IAH1 – isoamyl acetate-hydrolyzing esterase 1 homolog (S. cerevisiae), Equus caballus

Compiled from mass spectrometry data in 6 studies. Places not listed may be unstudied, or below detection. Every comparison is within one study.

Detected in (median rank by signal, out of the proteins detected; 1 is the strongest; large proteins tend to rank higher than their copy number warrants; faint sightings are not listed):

  left ventricle	no. 900 of 3600 (2 studies, 510 to 1300)
  myofibroblasts	no. 990 of 3200 (1 study)
  left atrium	no. 970 of 3100 (3 studies, 550 to 1500)
  right atrium	no. 1200 of 3900 (2 studies, 600 to 1700)
  right ventricle	no. 1400 of 4600 (1 study)
  articular cartilage	no. 1600 of 3000 (1 study)
  superficial digital flexor tendon	no. 3100 of 4600 (1 study)